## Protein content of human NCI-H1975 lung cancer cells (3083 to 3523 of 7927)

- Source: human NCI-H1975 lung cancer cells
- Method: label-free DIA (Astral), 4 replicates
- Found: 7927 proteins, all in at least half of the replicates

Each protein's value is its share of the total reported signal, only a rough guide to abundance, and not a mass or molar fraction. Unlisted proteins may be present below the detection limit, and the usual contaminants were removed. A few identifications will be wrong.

- PIK3C2A Phosphatidylinositol 4-phosphate 3-kinase C2 domain-containing subunit alpha: 31 ppm
- EXOC2 Exocyst complex component 2: 31 ppm
- MIPEP Mitochondrial intermediate peptidase: 31 ppm
- GOLM1 Golgi membrane protein 1: 31 ppm
- TRIM16 Tripartite motif-containing protein 16: 31 ppm
- NAA35 N-alpha-acetyltransferase 35, NatC auxiliary subunit: 31 ppm
- PIP4K2C Phosphatidylinositol 5-phosphate 4-kinase type-2 gamma: 31 ppm
- ARHGEF1 Rho guanine nucleotide exchange factor 1: 31 ppm
- CPSF2 Cleavage and polyadenylation specificity factor subunit 2: 31 ppm
- ARHGEF7 Rho guanine nucleotide exchange factor 7: 31 ppm
- CC2D1A Coiled-coil and C2 domain-containing protein 1A: 31 ppm
- HPF1 Histone PARylation factor 1: 31 ppm
- POGLUT3 Protein O-glucosyltransferase 3: 31 ppm
- SDF4 45 kDa calcium-binding protein: 31 ppm
- SEPHS1 Selenide, water dikinase 1: 31 ppm
- GPX1 Glutathione peroxidase 1: 31 ppm
- SMARCD2 SWI/SNF-related matrix-associated actin-dependent regulator of chromatin subfamily D member 2: 31 ppm
- YIF1A Protein YIF1A: 31 ppm
- STX8 Syntaxin-8: 31 ppm
- SLC4A1AP Kanadaptin: 31 ppm
- NAXD ATP-dependent (S)-NAD(P)H-hydrate dehydratase: 31 ppm
- EGFR Epidermal growth factor receptor: 31 ppm
- EIF4E2 Eukaryotic translation initiation factor 4E type 2: 31 ppm
- REPS1 RalBP1-associated Eps domain-containing protein 1: 31 ppm
- MRPL51 Large ribosomal subunit protein mL51: 31 ppm
- RAF1 RAF proto-oncogene serine/threonine-protein kinase: 31 ppm
- NUB1 NEDD8 ultimate buster 1: 31 ppm
- CTNNAL1 Alpha-catulin: 31 ppm
- PIGK GPI-anchor transamidase: 30 ppm
- GOLGA2 Golgin subfamily A member 2: 30 ppm
- EXOSC1 Exosome complex component CSL4: 30 ppm
- NDUFA3 NADH dehydrogenase [ubiquinone] 1 alpha subcomplex subunit 3: 30 ppm
- LAMB2 Laminin subunit beta-2: 30 ppm
- CCDC22 Coiled-coil domain-containing protein 22: 30 ppm
- PPIE Peptidyl-prolyl cis-trans isomerase E: 30 ppm
- PPP2R1B Serine/threonine-protein phosphatase 2A 65 kDa regulatory subunit A beta isoform: 30 ppm
- THAP12 52 kDa repressor of the inhibitor of the protein kinase: 30 ppm
- MBD2 Methyl-CpG-binding domain protein 2: 30 ppm
- SDCBP Syntenin-1: 30 ppm
- GFPT2 Glutamine--fructose-6-phosphate aminotransferase [isomerizing] 2: 30 ppm
- ARID2 AT-rich interactive domain-containing protein 2: 30 ppm
- YEATS2 YEATS domain-containing protein 2: 30 ppm
- MFN2 Mitofusin-2: 30 ppm
- KDM3B Lysine-specific demethylase 3B: 30 ppm
- DCTD Deoxycytidylate deaminase: 30 ppm
- NELFA Negative elongation factor A: 30 ppm
- CDC45 Cell division control protein 45 homolog: 30 ppm
- HOOK3 Protein Hook homolog 3: 30 ppm
- LDOC1 Protein LDOC1: 30 ppm
- STK10 Serine/threonine-protein kinase 10: 30 ppm
- TBC1D23 TBC1 domain family member 23: 30 ppm
- GOLPH3L Golgi phosphoprotein 3-like: 30 ppm
- NDUFS1 NADH-ubiquinone oxidoreductase 75 kDa subunit, mitochondrial: 30 ppm
- FRG1 Protein FRG1: 30 ppm
- PACSIN3 Protein kinase C and casein kinase substrate in neurons protein 3: 30 ppm
- CWC22 Pre-mRNA-splicing factor CWC22 homolog: 30 ppm
- NEXN Nexilin: 30 ppm
- PHKB Phosphorylase b kinase regulatory subunit beta: 30 ppm
- EDC3 Enhancer of mRNA-decapping protein 3: 30 ppm
- METTL5 rRNA N(6)-adenosine-methyltransferase METTL5: 30 ppm
- RUFY1 RUN and FYVE domain-containing protein 1: 30 ppm
- RAB11FIP1 Rab11 family-interacting protein 1: 30 ppm
- AHR Aryl hydrocarbon receptor: 30 ppm
- RRAGB/RRAGA Ras-related GTP-binding protein B: 30 ppm
- KCMF1 E3 ubiquitin-protein ligase KCMF1: 30 ppm
- BET1L BET1-like protein: 30 ppm
- RBBP9 Serine hydrolase RBBP9: 30 ppm
- SEC24A Protein transport protein Sec24A: 30 ppm
- STX3 Syntaxin-3: 30 ppm
- EPM2AIP1 EPM2A-interacting protein 1: 30 ppm
- WDFY1 WD repeat and FYVE domain-containing protein 1: 30 ppm
- RICTOR Rapamycin-insensitive companion of mTOR: 30 ppm
- ARMT1 Damage-control phosphatase ARMT1: 30 ppm
- RIF1 Telomere-associated protein RIF1: 30 ppm
- ORC6 Origin recognition complex subunit 6: 30 ppm
- GTPBP1 GTP-binding protein 1: 30 ppm
- ZFP36L1 mRNA decay activator protein ZFP36L1: 30 ppm
- C8orf82 UPF0598 protein C8orf82: 30 ppm
- OTULIN Ubiquitin thioesterase otulin: 30 ppm
- TSPAN6 Tetraspanin-6: 30 ppm
- TRAF2 TNF receptor-associated factor 2: 30 ppm
- UTP6 U3 small nucleolar RNA-associated protein 6 homolog: 30 ppm
- ZC3H11A Zinc finger CCCH domain-containing protein 11A: 30 ppm
- MRPS18C Small ribosomal subunit protein bS18m: 30 ppm
- GLRX5 Glutaredoxin-related protein 5, mitochondrial: 30 ppm
- OPA3 Optic atrophy 3 protein: 29 ppm
- EEFSEC Selenocysteine-specific elongation factor: 29 ppm
- DCAF13 DDB1- and CUL4-associated factor 13: 29 ppm
- COMMD9 COMM domain-containing protein 9: 29 ppm
- KIFC1 Kinesin-like protein KIFC1: 29 ppm
- LSM1 U6 snRNA-associated Sm-like protein LSm1: 29 ppm
- FBXO28 F-box only protein 28: 29 ppm
- NUBP2 Cytosolic Fe-S cluster assembly factor NUBP2: 29 ppm
- NDUFB7 NADH dehydrogenase [ubiquinone] 1 beta subcomplex subunit 7: 29 ppm
- COX7A2L Cytochrome c oxidase subunit 7A2-like, mitochondrial: 29 ppm
- LRBA Lipopolysaccharide-responsive and beige-like anchor protein: 29 ppm
- CDC123 Translation initiation factor eIF2 assembly protein: 29 ppm
- TMBIM6 Bax inhibitor 1: 29 ppm
- TSPAN3 Tetraspanin-3: 29 ppm
- ATAD1 Outer mitochondrial transmembrane helix translocase: 29 ppm
- TP53BP1 TP53-binding protein 1: 29 ppm
- ZNF593 Zinc finger protein 593: 29 ppm
- RRAGC/RRAGD Ras-related GTP-binding protein C: 29 ppm
- SPC24 Kinetochore protein Spc24: 29 ppm
- RBM41 RNA-binding protein 41: 29 ppm
- PIP4K2A Phosphatidylinositol 5-phosphate 4-kinase type-2 alpha: 29 ppm
- DLGAP5 Disks large-associated protein 5: 29 ppm
- RAB12 Ras-related protein Rab-12: 29 ppm
- TGOLN2 Trans-Golgi network integral membrane protein 2: 29 ppm
- TXLNG Gamma-taxilin: 29 ppm
- CABP7 Calcium-binding protein 7: 29 ppm
- LUC7L3 Luc7-like protein 3: 29 ppm
- TIGAR Fructose-2,6-bisphosphatase TIGAR: 29 ppm
- TRIO Triple functional domain protein: 29 ppm
- GCAT 2-amino-3-ketobutyrate coenzyme A ligase, mitochondrial: 29 ppm
- ATG2A Autophagy-related protein 2 homolog A: 29 ppm
- NOM1 Nucleolar MIF4G domain-containing protein 1: 29 ppm
- LTN1 E3 ubiquitin-protein ligase listerin: 29 ppm
- MRPL40 Large ribosomal subunit protein mL40: 29 ppm
- USP11 Ubiquitin carboxyl-terminal hydrolase 11: 29 ppm
- PCK2 Phosphoenolpyruvate carboxykinase [GTP], mitochondrial: 29 ppm
- RASAL2 Ras GTPase-activating protein nGAP: 29 ppm
- POP4 Ribonuclease P protein subunit p29: 29 ppm
- LPP Lipoma-preferred partner: 29 ppm
- SDAD1 Protein SDA1 homolog: 29 ppm
- DNAAF10 Dynein axonemal assembly factor 10: 29 ppm
- TSG101 Tumor susceptibility gene 101 protein: 29 ppm
- PTGR2 Prostaglandin reductase 2: 29 ppm
- PCF11 Pre-mRNA cleavage complex 2 protein Pcf11: 29 ppm
- APOOL MICOS complex subunit MIC27: 29 ppm
- DHX8 ATP-dependent RNA helicase DHX8: 29 ppm
- GOSR2 Golgi SNAP receptor complex member 2: 29 ppm
- FPGS Folylpolyglutamate synthase, mitochondrial: 29 ppm
- DNAJA3 DnaJ homolog subfamily A member 3, mitochondrial: 29 ppm
- MID1 E3 ubiquitin-protein ligase Midline-1: 29 ppm
- DDAH1 N(G),N(G)-dimethylarginine dimethylaminohydrolase 1: 29 ppm
- RSF1 Remodeling and spacing factor 1: 29 ppm
- PLEK2 Pleckstrin-2: 29 ppm
- UBAP2 Ubiquitin-associated protein 2: 29 ppm
- TRABD TraB domain-containing protein: 29 ppm
- GPD1L Glycerol-3-phosphate dehydrogenase 1-like protein: 29 ppm
- TLR3 Toll-like receptor 3: 29 ppm
- DNAJC5 DnaJ homolog subfamily C member 5: 29 ppm
- TIMMDC1 Complex I assembly factor TIMMDC1, mitochondrial: 29 ppm
- ADO 2-aminoethanethiol dioxygenase: 29 ppm
- PROSER2 Proline and serine-rich protein 2: 29 ppm
- STAM Signal transducing adapter molecule 1: 29 ppm
- SRSF11 Serine/arginine-rich splicing factor 11: 29 ppm
- CCNB2 G2/mitotic-specific cyclin-B2: 29 ppm
- YJU2 Splicing factor YJU2: 29 ppm
- CSTF2T Cleavage stimulation factor subunit 2 tau variant: 29 ppm
- STAMBP STAM-binding protein: 29 ppm
- GTF3C2 General transcription factor 3C polypeptide 2: 29 ppm
- PIMREG Protein PIMREG: 28 ppm
- STX7 Syntaxin-7: 28 ppm
- PSMB10 Proteasome subunit beta type-10: 28 ppm
- ARMC8 Armadillo repeat-containing protein 8: 28 ppm
- KDSR 3-ketodihydrosphingosine reductase: 28 ppm
- ZFYVE16 Zinc finger FYVE domain-containing protein 16: 28 ppm
- FASTKD5 FAST kinase domain-containing protein 5, mitochondrial: 28 ppm
- LRSAM1 E3 ubiquitin-protein ligase LRSAM1: 28 ppm
- FAM136A Protein FAM136A: 28 ppm
- BABAM2 BRISC and BRCA1-A complex member 2: 28 ppm
- FARS2 Phenylalanine--tRNA ligase, mitochondrial: 28 ppm
- ARHGAP18 Rho GTPase-activating protein 18: 28 ppm
- MMTAG2 Multiple myeloma tumor-associated protein 2: 28 ppm
- THOC5 THO complex subunit 5: 28 ppm
- DBT Lipoamide acyltransferase component of branched-chain alpha-keto acid dehydrogenase complex, mitochondrial: 28 ppm
- MRPL50 Large ribosomal subunit protein mL50: 28 ppm
- CWC27 Spliceosome-associated protein CWC27 homolog: 28 ppm
- WDR75 WD repeat-containing protein 75: 28 ppm
- DIS3 Exosome complex exonuclease RRP44: 28 ppm
- DNLZ DNL-type zinc finger protein: 28 ppm
- ITCH E3 ubiquitin-protein ligase Itchy homolog: 28 ppm
- COG5 Conserved oligomeric Golgi complex subunit 5: 28 ppm
- CMTM6 CKLF-like MARVEL transmembrane domain-containing protein 6: 28 ppm
- CCDC51 Mitochondrial potassium channel: 28 ppm
- AGPAT4 1-acyl-sn-glycerol-3-phosphate acyltransferase delta: 28 ppm
- KIF2C Kinesin-like protein KIF2C: 28 ppm
- RBX1 E3 ubiquitin-protein ligase RBX1: 28 ppm
- PAK1 Serine/threonine-protein kinase PAK 1: 28 ppm
- PSMG3 Proteasome assembly chaperone 3: 28 ppm
- KCTD12 BTB/POZ domain-containing protein KCTD12: 28 ppm
- WLS Protein wntless homolog: 28 ppm
- POLD3 DNA polymerase delta subunit 3: 28 ppm
- RBM34 RNA-binding protein 34: 28 ppm
- ARFGEF2 Brefeldin A-inhibited guanine nucleotide-exchange protein 2: 28 ppm
- MICU1 Calcium uptake protein 1, mitochondrial: 28 ppm
- LLGL1 Lethal(2) giant larvae protein homolog 1: 28 ppm
- CGAS Cyclic GMP-AMP synthase: 28 ppm
- GEMIN2 Gem-associated protein 2: 28 ppm
- POLR2G DNA-directed RNA polymerase II subunit RPB7: 28 ppm
- ARHGEF12 Rho guanine nucleotide exchange factor 12: 28 ppm
- CASP8 Caspase-8: 28 ppm
- IRGQ Immunity-related GTPase family Q protein: 28 ppm
- PUM1 Pumilio homolog 1: 28 ppm
- BCAT1 Branched-chain-amino-acid aminotransferase, cytosolic: 28 ppm
- NBAS NBAS subunit of NRZ tethering complex: 28 ppm
- MOV10 Helicase MOV-10: 28 ppm
- GUK1 Guanylate kinase: 28 ppm
- LRRC7 Leucine-rich repeat-containing protein 7: 28 ppm
- ARID1A AT-rich interactive domain-containing protein 1A: 28 ppm
- NIF3L1 NIF3-like protein 1: 28 ppm
- LDLR Low-density lipoprotein receptor: 28 ppm
- GIT1 ARF GTPase-activating protein GIT1: 28 ppm
- SHC1 SHC-transforming protein 1: 28 ppm
- SLC39A14 Metal cation symporter ZIP14: 28 ppm
- PREB Guanine nucleotide-exchange factor SEC12: 28 ppm
- CPNE2 Copine-2: 28 ppm
- AFG2A ATPase family gene 2 protein homolog A: 28 ppm
- UNG Uracil-DNA glycosylase: 28 ppm
- MPI Mannose-6-phosphate isomerase: 28 ppm
- PTPN14 Tyrosine-protein phosphatase non-receptor type 14: 28 ppm
- BMI1 Polycomb complex protein BMI-1: 28 ppm
- TRAF7 E3 ubiquitin-protein ligase TRAF7: 28 ppm
- PKN2 Serine/threonine-protein kinase N2: 28 ppm
- CHD3 Chromodomain-helicase-DNA-binding protein 3: 28 ppm
- ZFPL1 Zinc finger protein-like 1: 27 ppm
- MAP1S Microtubule-associated protein 1S: 27 ppm
- MRPS11 Small ribosomal subunit protein uS11m: 27 ppm
- COL5A1 Collagen alpha-1(V) chain: 27 ppm
- TCEAL4 Transcription elongation factor A protein-like 4: 27 ppm
- RABEP1 Rab GTPase-binding effector protein 1: 27 ppm
- SMG1 Serine/threonine-protein kinase SMG1: 27 ppm
- CBR3 Carbonyl reductase [NADPH] 3: 27 ppm
- MLLT1 Protein ENL: 27 ppm
- PFKFB3 6-phosphofructo-2-kinase/fructose-2,6-bisphosphatase 3: 27 ppm
- RBM6 RNA-binding protein 6: 27 ppm
- UBE2Q1 Ubiquitin-conjugating enzyme E2 Q1: 27 ppm
- WASHC5 WASH complex subunit 5: 27 ppm
- ERCC6 DNA excision repair protein ERCC-6: 27 ppm
- DNAJB4 DnaJ homolog subfamily B member 4: 27 ppm
- LAGE3 EKC/KEOPS complex subunit LAGE3: 27 ppm
- NFIC Nuclear factor 1 C-type: 27 ppm
- IMPA1 Inositol monophosphatase 1: 27 ppm
- SNX9 Sorting nexin-9: 27 ppm
- BCL2L13 Bcl-2-like protein 13: 27 ppm
- SEPTIN8 Septin-8: 27 ppm
- PTRHD1 Putative peptidyl-tRNA hydrolase PTRHD1: 27 ppm
- SKIC2 Superkiller complex protein 2: 27 ppm
- URB2 Unhealthy ribosome biogenesis protein 2 homolog: 27 ppm
- MIDEAS Mitotic deacetylase-associated SANT domain protein: 27 ppm
- TRIP12 E3 ubiquitin-protein ligase TRIP12: 27 ppm
- RINT1 RAD50-interacting protein 1: 27 ppm
- BLOC1S5 Biogenesis of lysosome-related organelles complex 1 subunit 5: 27 ppm
- MGLL Monoglyceride lipase: 27 ppm
- TRMT5 tRNA (guanine(37)-N(1))-methyltransferase: 27 ppm
- ZNF330 Zinc finger protein 330: 27 ppm
- SUPT4H1 Transcription elongation factor SPT4: 27 ppm
- TIA1 Cytotoxic granule associated RNA binding protein TIA1: 27 ppm
- ETFDH Electron transfer flavoprotein-ubiquinone oxidoreductase, mitochondrial: 27 ppm
- RAB8B Ras-related protein Rab-8B: 27 ppm
- JUP Junction plakoglobin: 27 ppm
- ZBTB1 Zinc finger and BTB domain-containing protein 1: 27 ppm
- CDK5RAP3 CDK5 regulatory subunit-associated protein 3: 27 ppm
- KYAT3 Kynurenine--oxoglutarate transaminase 3: 27 ppm
- KIF3A Kinesin-like protein KIF3A: 27 ppm
- TCP11L1 T-complex protein 11-like protein 1: 27 ppm
- SPAG9 C-Jun-amino-terminal kinase-interacting protein 4: 27 ppm
- AP2B1 AP-2 complex subunit beta: 27 ppm
- ADD1 Alpha-adducin: 27 ppm
- ERGIC3 Endoplasmic reticulum-Golgi intermediate compartment protein 3: 27 ppm
- FNTB Protein farnesyltransferase subunit beta: 27 ppm
- CDK2AP1/CDK2AP2 Cyclin-dependent kinase 2-associated protein 1: 27 ppm
- GPAA1 GPI-anchor transamidase component GPAA1: 27 ppm
- KLHDC4 Kelch domain-containing protein 4: 27 ppm
- OTUD6B Deubiquitinase OTUD6B: 27 ppm
- RCC1L RCC1-like G exchanging factor-like protein: 27 ppm
- DLGAP4 Disks large-associated protein 4: 27 ppm
- H2BC26/H2BC20P/H2BC19P Histone H2B type 3-B: 27 ppm
- STK39 STE20/SPS1-related proline-alanine-rich protein kinase: 27 ppm
- CSRP2 Cysteine and glycine-rich protein 2: 27 ppm
- KIDINS220 Kinase D-interacting substrate of 220 kDa: 27 ppm
- TRIM21 E3 ubiquitin-protein ligase TRIM21: 27 ppm
- H6PD GDH/6PGL endoplasmic bifunctional protein: 27 ppm
- SFT2D2 Vesicle transport protein SFT2B: 27 ppm
- KIF21A Kinesin-like protein KIF21A: 27 ppm
- EXOSC3 Exosome complex component RRP40: 26 ppm
- DYNC2H1 Cytoplasmic dynein 2 heavy chain 1: 26 ppm
- WARS2 Tryptophan--tRNA ligase, mitochondrial: 26 ppm
- WRNIP1 ATPase WRNIP1: 26 ppm
- VAV2 Guanine nucleotide exchange factor VAV2: 26 ppm
- PIP5K1A/PIPSL Phosphatidylinositol 4-phosphate 5-kinase type-1 alpha: 26 ppm
- ABI2 Abl interactor 2: 26 ppm
- SCYL2 SCY1-like protein 2: 26 ppm
- DPAGT1 UDP-N-acetylglucosamine--dolichyl-phosphate N-acetylglucosaminephosphotransferase: 26 ppm
- TM9SF1 Transmembrane 9 superfamily member 1: 26 ppm
- RIN1 Ras and Rab interactor 1: 26 ppm
- CEP43 Centrosomal protein 43: 26 ppm
- CD58 Lymphocyte function-associated antigen 3: 26 ppm
- MECP2 Methyl-CpG-binding protein 2: 26 ppm
- MORC2 ATPase MORC2: 26 ppm
- TMEM41B Transmembrane protein 41B: 26 ppm
- GTF3C1 General transcription factor 3C polypeptide 1: 26 ppm
- SMAD5/SMAD1 Mothers against decapentaplegic homolog 5: 26 ppm
- RBBP5 Retinoblastoma-binding protein 5: 26 ppm
- IMPA2 Inositol monophosphatase 2: 26 ppm
- RBM15 RNA-binding protein 15: 26 ppm
- NUP98 Nuclear pore complex protein Nup98-Nup96: 26 ppm
- PRIM2 DNA primase large subunit: 26 ppm
- SVIL Supervillin: 26 ppm
- RBM12B RNA-binding protein 12B: 26 ppm
- ATR Serine/threonine-protein kinase ATR: 26 ppm
- TSSC4 U5 small nuclear ribonucleoprotein TSSC4: 26 ppm
- RABEPK Rab9 effector protein with kelch motifs: 26 ppm
- MLH1 DNA mismatch repair protein Mlh1: 26 ppm
- CGGBP1 CGG triplet repeat-binding protein 1: 26 ppm
- CHMP7 Charged multivesicular body protein 7: 26 ppm
- ATP11C Phospholipid-transporting ATPase IG: 26 ppm
- HABP4 Intracellular hyaluronan-binding protein 4: 26 ppm
- GPR89A/GPR89B Golgi pH regulator A: 26 ppm
- TMX4 Thioredoxin-related transmembrane protein 4: 26 ppm
- LAMTOR1 Ragulator complex protein LAMTOR1: 26 ppm
- PAAF1 Proteasomal ATPase-associated factor 1: 26 ppm
- PAXX Protein PAXX: 26 ppm
- RPP25L Ribonuclease P protein subunit p25-like protein: 26 ppm
- AUP1 Lipid droplet-regulating VLDL assembly factor AUP1: 26 ppm
- PIK3R4 Phosphoinositide 3-kinase regulatory subunit 4: 26 ppm
- FUT8 Alpha-(1,6)-fucosyltransferase: 26 ppm
- SDHAF3 Succinate dehydrogenase assembly factor 3, mitochondrial: 26 ppm
- PDCD10 Programmed cell death protein 10: 26 ppm
- ARL2BP ADP-ribosylation factor-like protein 2-binding protein: 26 ppm
- ZNF638 Zinc finger protein 638: 26 ppm
- TRAPPC4 Trafficking protein particle complex subunit 4: 26 ppm
- DCTN5 Dynactin subunit 5: 26 ppm
- ASF1A Histone chaperone ASF1A: 26 ppm
- RBPJ Recombining binding protein suppressor of hairless: 26 ppm
- XRCC4 DNA repair protein XRCC4: 26 ppm
- NHS Actin remodeling regulator NHS: 26 ppm
- BST2 Bone marrow stromal antigen 2: 26 ppm
- HEBP2 Heme-binding protein 2: 26 ppm
- DERL3/DERL2 Derlin-3: 26 ppm
- UBE2G1 Ubiquitin-conjugating enzyme E2 G1: 26 ppm
- PATJ InaD-like protein: 26 ppm
- TPBG Trophoblast glycoprotein: 26 ppm
- NCK1 SH2/SH3 adapter protein NCK1: 25 ppm
- MAGED1 Melanoma-associated antigen D1: 25 ppm
- MDN1 Midasin: 25 ppm
- MACROH2A2 Core histone macro-H2A.2: 25 ppm
- RWDD1 RWD domain-containing protein 1: 25 ppm
- SMIM12 Small integral membrane protein 12: 25 ppm
- CPM Carboxypeptidase M: 25 ppm
- SLC44A2 Choline transporter-like protein 2: 25 ppm
- BSDC1 BSD domain-containing protein 1: 25 ppm
- LCLAT1 Lysocardiolipin acyltransferase 1: 25 ppm
- RAMAC/RAMACL RNA guanine-N7 methyltransferase activating subunit: 25 ppm
- MARK2 Serine/threonine-protein kinase MARK2: 25 ppm
- IFI35 Interferon-induced 35 kDa protein: 25 ppm
- YES1 Tyrosine-protein kinase Yes: 25 ppm
- TKFC Triokinase/FMN cyclase: 25 ppm
- BCL2L1 Bcl-2-like protein 1: 25 ppm
- MRPS25 Small ribosomal subunit protein mS25: 25 ppm
- ANKRD13A Ankyrin repeat domain-containing protein 13A: 25 ppm
- DCP1A mRNA-decapping enzyme 1A: 25 ppm
- MAPKAPK2 MAP kinase-activated protein kinase 2: 25 ppm
- ECSIT Evolutionarily conserved signaling intermediate in Toll pathway, mitochondrial: 25 ppm
- ITGA2 Integrin alpha-2: 25 ppm
- HAUS7 HAUS augmin-like complex subunit 7: 25 ppm
- SYF2 Pre-mRNA-splicing factor SYF2: 25 ppm
- PTRH1 Peptidyl-tRNA hydrolase: 25 ppm
- ANKRD17 Ankyrin repeat domain-containing protein 17: 25 ppm
- COMMD4 COMM domain-containing protein 4: 25 ppm
- NCBP2AS2 Protein NCBP2AS2: 25 ppm
- MRPL34 Large ribosomal subunit protein bL34m: 25 ppm
- PPP1R13L RelA-associated inhibitor: 25 ppm
- GNPDA2 Glucosamine-6-phosphate deaminase 2: 25 ppm
- CAMK2G Calcium/calmodulin-dependent protein kinase type II subunit gamma: 25 ppm
- CTH Cystathionine gamma-lyase: 25 ppm
- ARL8A ADP-ribosylation factor-like protein 8A: 25 ppm
- PCYOX1L Prenylcysteine oxidase 1-like: 25 ppm
- MRPS14 Small ribosomal subunit protein uS14m: 25 ppm
- DUS2 tRNA-dihydrouridine(20) synthase [NAD(P)+]-like: 25 ppm
- TRADD Tumor necrosis factor receptor type 1-associated DEATH domain protein: 25 ppm
- CDKN2AIP CDKN2A-interacting protein: 25 ppm
- CRELD2 Protein disulfide isomerase CRELD2: 25 ppm
- PTPRJ Receptor-type tyrosine-protein phosphatase eta: 25 ppm
- DMAP1 DNA methyltransferase 1-associated protein 1: 25 ppm
- AKAP17A A-kinase anchor protein 17A: 25 ppm
- RBFOX2 RNA binding protein fox-1 homolog 2: 25 ppm
- ABHD11 sn-1-specific diacylglycerol lipase ABHD11: 25 ppm
- KLF16 Krueppel-like factor 16: 25 ppm
- MTMR2 Phosphatidylinositol-3,5-bisphosphate 3-phosphatase MTMR2: 25 ppm
- LYN Tyrosine-protein kinase Lyn: 25 ppm
- KAT7 Histone acetyltransferase KAT7: 25 ppm
- DCBLD2 Discoidin, CUB and LCCL domain-containing protein 2: 25 ppm
- DTX3L E3 ubiquitin-protein ligase DTX3L: 25 ppm
- SYMPK Symplekin: 25 ppm
- MTG1 Mitochondrial ribosome-associated GTPase 1: 25 ppm
- MRPL32 Large ribosomal subunit protein bL32m: 25 ppm
- CLCC1 Chloride channel CLIC-like protein 1: 25 ppm
- GM2A Ganglioside GM2 activator: 25 ppm
- GINS3 DNA replication complex GINS protein PSF3: 25 ppm
- DNAJC1 DnaJ homolog subfamily C member 1: 25 ppm
- MMUT Methylmalonyl-CoA mutase, mitochondrial: 25 ppm
- RMDN3 Regulator of microtubule dynamics protein 3: 25 ppm
- FAM118B Protein FAM118B: 25 ppm
- PPWD1 Peptidylprolyl isomerase domain and WD repeat-containing protein 1: 25 ppm
- EARS2 Nondiscriminating glutamyl-tRNA synthetase EARS2, mitochondrial: 25 ppm
- YARS2 Tyrosine--tRNA ligase, mitochondrial: 25 ppm
- NT5DC2 5'-nucleotidase domain-containing protein 2: 25 ppm
- PDLIM4 PDZ and LIM domain protein 4: 25 ppm
- MAP4K4 Mitogen-activated protein kinase kinase kinase kinase 4: 25 ppm
- ZBTB11 Zinc finger and BTB domain-containing protein 11: 25 ppm
- TRIM24 Transcription intermediary factor 1-alpha: 25 ppm
- PEX16 Peroxisomal membrane protein PEX16: 25 ppm
- QSER1 Glutamine and serine-rich protein 1: 25 ppm
- C5orf22 UPF0489 protein C5orf22: 25 ppm
- SAMHD1 Deoxynucleoside triphosphate triphosphohydrolase SAMHD1: 25 ppm
- NRM Nurim: 24 ppm
- MICU2 Calcium uptake protein 2, mitochondrial: 24 ppm
- ERGIC2 Endoplasmic reticulum-Golgi intermediate compartment protein 2: 24 ppm
- POFUT2 GDP-fucose protein O-fucosyltransferase 2: 24 ppm
- DOCK11 Dedicator of cytokinesis protein 11: 24 ppm
- SLC7A6 Y+L amino acid transporter 2: 24 ppm
- TIMM8B Mitochondrial import inner membrane translocase subunit Tim8 B: 24 ppm
- ANKRD28 Serine/threonine-protein phosphatase 6 regulatory ankyrin repeat subunit A: 24 ppm
- ARHGEF18 Rho guanine nucleotide exchange factor 18: 24 ppm
- RABGGTA Geranylgeranyl transferase type-2 subunit alpha: 24 ppm
- C2orf49 Ashwin: 24 ppm
- WASL Actin nucleation-promoting factor WASL: 24 ppm
- PLIN4 Perilipin-4: 24 ppm
- MMP14 Matrix metalloproteinase-14: 24 ppm
- SP100 Nuclear autoantigen Sp-100: 24 ppm
- SMAD4 Mothers against decapentaplegic homolog 4: 24 ppm
- PPP6R1 Serine/threonine-protein phosphatase 6 regulatory subunit 1: 24 ppm
- SMURF1 E3 ubiquitin-protein ligase SMURF1: 24 ppm
- MRPL10 Large ribosomal subunit protein uL10m: 24 ppm
- MICOS13 MICOS complex subunit MIC13: 24 ppm
- PRKAR1B cAMP-dependent protein kinase type I-beta regulatory subunit: 24 ppm
- ISOC2 Isochorismatase domain-containing protein 2: 24 ppm
- MAZ Myc-associated zinc finger protein: 24 ppm
- CIT Citron Rho-interacting kinase: 24 ppm
- BLM RecQ-like DNA helicase BLM: 24 ppm
- FDXR NADPH:adrenodoxin oxidoreductase, mitochondrial: 24 ppm
- INTS13 Integrator complex subunit 13: 24 ppm
- EHBP1 EH domain-binding protein 1: 24 ppm
- OR5K1/OR5K2 Olfactory receptor 5K1: 24 ppm
- UTP11 Probable U3 small nucleolar RNA-associated protein 11: 24 ppm
- ELP2 Elongator complex protein 2: 24 ppm
- TUSC3 Dolichyl-diphosphooligosaccharide--protein glycosyltransferase subunit TUSC3: 24 ppm
- RFK Riboflavin kinase: 24 ppm